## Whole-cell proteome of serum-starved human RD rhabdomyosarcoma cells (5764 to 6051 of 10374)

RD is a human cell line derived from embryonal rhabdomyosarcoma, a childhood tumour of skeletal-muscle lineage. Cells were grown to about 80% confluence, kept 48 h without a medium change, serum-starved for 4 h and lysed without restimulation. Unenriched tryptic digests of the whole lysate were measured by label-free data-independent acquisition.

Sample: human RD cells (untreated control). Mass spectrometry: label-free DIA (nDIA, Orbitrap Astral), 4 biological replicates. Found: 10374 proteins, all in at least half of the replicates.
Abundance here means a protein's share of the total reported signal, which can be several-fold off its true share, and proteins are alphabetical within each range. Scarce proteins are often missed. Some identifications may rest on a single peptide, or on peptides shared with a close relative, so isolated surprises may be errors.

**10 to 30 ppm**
Actin-related protein 8 (ACTR8); Probable inactive tRNA-specific adenosine deaminase-like protein 3 (ADAT3); Adenylate cyclase type 6 (ADCY6); Arf-GAP domain and FG repeat-containing protein 2 (AGFG2); 1-acyl-sn-glycerol-3-phosphate acyltransferase delta (AGPAT4); RAC-gamma serine/threonine-protein kinase (AKT3); GDP-Man:Man(3)GlcNAc(2)-PP-Dol alpha-1,2-mannosyltransferase (ALG11); RNA demethylase ALKBH5 (ALKBH5); Alsin (ALS2); Nuclear protein AMMECR1 (AMMECR1); Ankyrin repeat domain-containing protein 50 (ANKRD50); Amyloid beta precursor protein binding family B member 1 (APBB1); Adenomatous polyposis coli protein (APC); Gamma-secretase subunit APH-1A (APH1A); Cotranscriptional regulator ARB2A (ARB2A); Rho GTPase-activating protein 10 (ARHGAP10); Armadillo repeat-containing X-linked protein 5 (ARMCX5); Caytaxin (ATCAY); Autophagy-related protein 13 (ATG13); Autophagy-related protein 2 homolog B (ATG2B); Phospholipid-transporting ATPase IF (ATP11B); ATP synthase F(0) complex subunit C2, mitochondrial (ATP5MC2); BBSome complex member BBS7 (BBS7); Serine/threonine-protein kinase B-raf (BRAF); Bromodomain-containing protein 2 (BRD2); Bromodomain-containing protein 9 (BRD9); Bromodomain and WD repeat-containing protein 1 (BRWD1); Butyrophilin subfamily 2 member A1 (BTN2A1); UPF0235 protein C15orf40 (C15orf40); Uncharacterized protein C6orf47 (C6orf47).
Calcium-binding and coiled-coil domain-containing protein 1 (CALCOCO1); E3 ubiquitin-protein ligase CBL-B (CBLB); Coiled-coil domain-containing protein 85C (CCDC85C); G1/S-specific cyclin-D2 (CCND2); CD109 antigen (CD109); Anaphase-promoting complex subunit CDC26 (CDC26); Cell division cycle-associated protein 2 (CDCA2); Cyclin-dependent kinase 13 (CDK13); Cyclin-dependent kinase 17 (CDK17); CDK5 regulatory subunit-associated protein 2 (CDK5RAP2); Centrosomal protein of 192 kDa (CEP192); Centrosomal protein of 44 kDa (CEP44); Coiled-coil-helix-coiled-coil-helix domain-containing protein 5 (CHCHD5); Coiled-coil-helix-coiled-coil-helix domain-containing protein 7 (CHCHD7); Claudin domain-containing protein 1 (CLDND1); Dual specificity protein kinase CLK3 (CLK3); CCR4-NOT transcription complex subunit 8 (CNOT8); Cytochrome c oxidase assembly factor 1 homolog (COA1); Collagen alpha-1(I) chain (COL1A1); Collagen alpha-1(VIII) chain (COL8A1); Carboxypeptidase M (CPM); Copine-2 (CPNE2); Carboxypeptidase Q (CPQ); Cyclic AMP-responsive element-binding protein 1 (CREB1); Protein CREG1 (CREG1); Peroxisomal carnitine O-octanoyltransferase (CROT); Casein kinase I isoform gamma-3 (CSNK1G3); CTD nuclear envelope phosphatase 1 (CTDNEP1); CBP80/20-dependent translation initiation factor (CTIF); CXXC-type zinc finger protein 1 (CXXC1).
Death domain-associated protein 6 (DAXX); DNA fragmentation factor subunit beta (DFFB); DnaJ homolog subfamily C member 5 (DNAJC5); DNL-type zinc finger protein (DNLZ); Dedicator of cytokinesis protein 4 (DOCK4); Diphthine--ammonia ligase (DPH6); Dihydropyrimidinase-related protein 5 (DPYSL5); Dysbindin (DTNBP1); Probable E3 ubiquitin-protein ligase DTX3 (DTX3); Segment polarity protein dishevelled homolog DVL-3 (DVL3); Dynein light chain Tctex-type 3 (DYNLT3); Protein ECT2 (ECT2); Eukaryotic elongation factor 2 kinase (EEF2K); Eukaryotic translation initiation factor 4E transporter (EIF4ENIF1); Elongator complex protein 5 (ELP5); Ectopic P granules protein 5 homolog (EPG5); Receptor tyrosine-protein kinase erbB-4 (ERBB4); DNA excision repair protein ERCC-1 (ERCC1); 40-kDa huntingtin-associated protein (F8A1); Protein FAM118B (FAM118B); Filamin-A-interacting protein 1 (FILIP1); FIGNL1-interacting regulator of recombination and mitosis (FIRRM); Acyl-coenzyme A diphosphatase FITM2 (FITM2); FERM domain-containing protein 8 (FRMD8); FXYD domain-containing ion transport regulator 6 (FXYD6); FYVE and coiled-coil domain-containing protein 1 (FYCO1); Frizzled-2 (FZD2); Gigaxonin (GAN); Glycine cleavage system H protein, mitochondrial (GCSH); Glucose-fructose oxidoreductase domain-containing protein 2 (GFOD2).
Transcriptional activator GLI3 (GLI3); Glucocorticoid modulatory element-binding protein 2 (GMEB2); Guanine nucleotide-binding protein G(I)/G(S)/G(O) subunit gamma-10 (GNG10); Golgin subfamily A member 1 (GOLGA1); Golgi reassembly-stacking protein 1 (GORASP1); G patch domain-containing protein 1 (GPATCH1); Glypican-6 (GPC6); GPN-loop GTPase 3 (GPN3); Genetic suppressor element 1 (GSE1); Glutathione S-transferase Mu 4 (GSTM4); General transcription factor 3C polypeptide 6 (GTF3C6); HAUS augmin-like complex subunit 1 (HAUS1); HAUS augmin-like complex subunit 3 (HAUS3); HAUS augmin-like complex subunit 8 (HAUS8); Histone deacetylase 5 (HDAC5); Holliday junction recognition protein (HJURP); High mobility group nucleosome-binding domain-containing protein 5 (HMGN5); Hepatocyte nuclear factor 1-alpha (HNF1A); Checkpoint protein HUS1 (HUS1); Insulin-like growth factor-binding protein 2 (IGFBP2); Interleukin-17 receptor D (IL17RD); Inositol monophosphatase 2 (IMPA2); Inositol polyphosphate-5-phosphatase A (INPP5A); Inositol hexakisphosphate kinase 1 (IP6K1); Integrin alpha-7 (ITGA7); BTB/POZ domain-containing protein KCTD15 (KCTD15); Lysine-specific demethylase 2B (KDM2B); Lysine-specific demethylase 4B (KDM4B); KH homology domain-containing protein 4 (KHDC4); Kinesin-like protein KIF1A (KIF1A).
DNA/RNA-binding protein KIN17 (KIN); Kelch-like protein 7 (KLHL7); Laminin subunit alpha-3 (LAMA3); Low density lipoprotein receptor adapter protein 1 (LDLRAP1); Phospholysine phosphohistidine inorganic pyrophosphate phosphatase (LHPP); LIM domain kinase 1 (LIMK1); Protein lin-9 homolog (LIN9); Lon protease homolog 2, peroxisomal (LONP2); Phosphatidate phosphatase LPIN1 (LPIN1); Volume-regulated anion channel subunit LRRC8E (LRRC8E); Leucine zipper putative tumor suppressor 2 (LZTS2); Mitochondrial assembly of ribosomal large subunit protein 1 (MALSU1); Mannosyl-oligosaccharide 1,2-alpha-mannosidase IB (MAN1A2); Mitogen-activated protein kinase 4 (MAPK4); Microtubule-associated serine/threonine-protein kinase 2 (MAST2); Protein max (MAX); Myc-associated zinc finger protein (MAZ); NADP-dependent malic enzyme, mitochondrial (ME3); Mediator of RNA polymerase II transcription subunit 6 (MED6); Mediator of RNA polymerase II transcription subunit 8 (MED8); Mediator of RNA polymerase II transcription subunit 9 (MED9); N(6)-adenosine-methyltransferase non-catalytic subunit METTL14 (METTL14); MICOS complex subunit MIC10 (MICOS10); Methylmalonic aciduria type A protein, mitochondrial (MMAA); MAGUK p55 subfamily member 7 (MPP7); Large ribosomal subunit protein mL52 (MRPL52); ATP synthase F(0) complex subunit 8 (MT-ATP8); Metal-response element-binding transcription factor 2 (MTF2); Mitochondrial fission process protein 1 (MTFP1); Mucin-2 (MUC2).
Myosin-11 (MYH11); Neuron navigator 2 (NAV2); Neuron navigator 3 (NAV3); Nuclear receptor coactivator 7 (NCOA7); NADH dehydrogenase [ubiquinone] 1 beta subcomplex subunit 7 (NDUFB7); Nuclear factor related to kappa-B-binding protein (NFRKB); Na(+)/H(+) exchange regulatory cofactor NHE-RF2 (NHERF2); NHS-like protein 2 (NHSL2); NF-kappa-B inhibitor-interacting Ras-like protein 2 (NKIRAS2); Nuclear receptor subfamily 2 group C member 2 (NR2C2); Nucleotide triphosphate diphosphatase NUDT15 (NUDT15); 2'-5'-oligoadenylate synthase 2 (OAS2); Optineurin (OPTN); Origin recognition complex subunit 1 (ORC1); Oxidation resistance protein 1 (OXR1); Paladin (PALD1); Pannexin-1 (PANX1); Partitioning defective 6 homolog gamma (PARD6G); 6-phosphofructo-2-kinase/fructose-2,6-bisphosphatase 4 (PFKFB4); PHD finger protein 19 (PHF19); Phosphorylase b kinase regulatory subunit alpha, skeletal muscle isoform (PHKA1); Pleckstrin homology-like domain family A member 1 (PHLDA1); PHD and RING finger domain-containing protein 1 (PHRF1); Type 2 phosphatidylinositol 4,5-bisphosphate 4-phosphatase (PIP4P2); Putative PIP5K1A and PSMD4-like protein (PIPSL); DNA-directed RNA polymerase II subunit GRINL1A (POLR2M); Periplakin (PPL); Protein phosphatase 1 regulatory subunit 12C (PPP1R12C); Melanoma antigen preferentially expressed in tumors (PRAME); Protein arginine N-methyltransferase 6 (PRMT6).
Pre-mRNA-splicing factor 18 (PRPF18); PH and SEC7 domain-containing protein 3 (PSD3); Homologous-pairing protein 2 homolog (PSMC3IP); Phosphatidylinositol 3,4,5-trisphosphate 3-phosphatase and dual-specificity protein phosphatase PTEN (PTEN); Prostaglandin E synthase (PTGES); Ras-related protein Rab-31 (RAB31); GEL complex subunit OPTI (RAB5IF); RAD51-associated protein 1 (RAD51AP1); DNA repair protein RAD51 homolog 3 (RAD51C); Retinoic acid-induced protein 1 (RAI1); Ral GTPase-activating protein subunit alpha-1 (RALGAPA1); Rap guanine nucleotide exchange factor 2 (RAPGEF2); Ras association domain-containing protein 4 (RASSF4); RB1-inducible coiled-coil protein 1 (RB1CC1); DNA endonuclease RBBP8 (RBBP8); RanBP-type and C3HC4-type zinc finger-containing protein 1 (RBCK1); Roquin-1 (RC3H1); Serine/threonine-protein kinase RIO2 (RIOK2); Receptor-interacting serine/threonine-protein kinase 2 (RIPK2); RNA ligase 1 (RLIG1); 2-5A-dependent ribonuclease (RNASEL); Reactive oxygen species modulator 1 (ROMO1); Putative RNA polymerase II subunit B1 CTD phosphatase RPAP2 (RPAP2); Ribosomal protein uL24-like (RPL26L1); Lysine-specific demethylase RSBN1L (RSBN1L); Suppressor APC domain-containing protein 2 (SAPCD2); Protein SCO2 homolog, mitochondrial (SCO2); Methanethiol oxidase (SELENBP1); Semaphorin-3A (SEMA3A); Small EDRK-rich factor 2 (SERF2).
Neuroserpin (SERPINI1); Sideroflexin-2 (SFXN2); SAGA-associated factor 29 (SGF29); Shugoshin 2 (SGO2); NAD-dependent protein deacetylase sirtuin-3, mitochondrial (SIRT3); Spindle and kinetochore-associated protein 3 (SKA3); Solute carrier family 25 member 32 (SLC25A32); Solute carrier family 35 member B1 (SLC35B1); Solute carrier family 35 member G2 (SLC35G2); Neutral amino acid uniporter 4 (SLC36A4); Sodium/myo-inositol cotransporter (SLC5A3); Slit homolog 2 protein (SLIT2); Nonsense-mediated mRNA decay factor SMG5 (SMG5); Small integral membrane protein 12 (SMIM12); Small integral membrane protein 7 (SMIM7); Sorting nexin-14 (SNX14); Sorting nexin-33 (SNX33); Serine racemase (SRR); Microtubule nucleation factor SSNA1 (SSNA1); Signal transducer and activator of transcription 5B (STAT5B); Syntaxin-17 (STX17); Syntaxin-binding protein 4 (STXBP4); KICSTOR complex protein SZT2 (SZT2); Transcription initiation factor TFIID subunit 12 (TAF12); TATA box-binding protein-associated factor RNA polymerase I subunit C (TAF1C); TAF6-like RNA polymerase II p300/CBP-associated factor-associated factor 65 kDa subunit 6L (TAF6L); Protein TANC2 (TANC2); Transport and Golgi organization protein 2 homolog (TANGO2); Transport and Golgi organization protein 6 homolog (TANGO6); Transmembrane anterior posterior transformation protein 1 homolog (TAPT1).
Protein TASOR 2 (TASOR2); Deoxyribonuclease TATDN3 (TATDN3); TBC1 domain family member 1 (TBC1D1); TBC1 domain family member 10A (TBC1D10A); TBC1 domain family member 2A (TBC1D2); TBC1 domain family member 2B (TBC1D2B); TBC domain-containing protein kinase-like protein (TBCK); TRPM8 channel-associated factor 2 (TCAF2); Transcription factor 12 (TCF12); Ribosome quality control complex subunit TCF25 (TCF25); Tectonic-3 (TCTN3); Tectonin beta-propeller repeat-containing protein 1 (TECPR1); Transforming growth factor-beta receptor-associated protein 1 (TGFBRAP1); TLE family member 5 (TLE5); Complex I assembly factor TMEM126B, mitochondrial (TMEM126B); Transmembrane protein 181 (TMEM181); Membralin (TMEM259); Trinucleotide repeat-containing gene 6A protein (TNRC6A); Tumor protein p53-inducible nuclear protein 2 (TP53INP2); tRNA 2'-phosphotransferase 1 (TRPT1); TSC22 domain family protein 3 (TSC22D3); Testis-specific Y-encoded-like protein 1 (TSPYL1); Tubby-related protein 3 (TULP3); Speckle targeted PIP5K1A-regulated poly(A) polymerase (TUT1); S-adenosyl-L-methionine-dependent tRNA 4-demethylwyosine synthase TYW1 (TYW1); tRNA wybutosine-synthesizing protein 3 homolog (TYW3); Ubiquitin carboxyl-terminal hydrolase 16 (USP16); Ubiquitin carboxyl-terminal hydrolase 36 (USP36); UDP-glucuronic acid decarboxylase 1 (UXS1); Valine--tRNA ligase, mitochondrial (VARS2).
Vacuolar protein sorting-associated protein 8 homolog (VPS8); von Willebrand factor A domain-containing protein 8 (VWA8); WD repeat-containing protein 62 (WDR62); WD repeat-containing protein 76 (WDR76); Wee1-like protein kinase (WEE1); Bifunctional 3'-5' exonuclease/ATP-dependent helicase WRN (WRN); Endoribonuclease YbeY (YBEY); Zinc finger CCCH domain-containing protein 8 (ZC3H8); Zinc finger CCHC-type and RNA-binding motif-containing protein 1 (ZCRB1); AN1-type zinc finger protein 1 (ZFAND1); Zinc finger FYVE domain-containing protein 9 (ZFYVE9); Zinc finger matrin-type protein 2 (ZMAT2); Zinc finger protein 318 (ZNF318); Zinc finger protein 362 (ZNF362); Zinc finger protein 579 (ZNF579); Zinc finger protein 593 (ZNF593); Zinc finger protein 706 (ZNF706); Zinc finger protein 830 (ZNF830).